# MGAL_10B003180 – Small ribosomal subunit protein uS10 in Mytilus galloprovincialis

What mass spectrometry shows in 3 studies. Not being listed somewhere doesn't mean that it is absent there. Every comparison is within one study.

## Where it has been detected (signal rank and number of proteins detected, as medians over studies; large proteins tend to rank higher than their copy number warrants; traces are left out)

oocytes; rank 500 of 2700 (1 study)
gill; rank 770 of 3600 (1 study)
hemocytes; rank 570 of 1100 (1 study)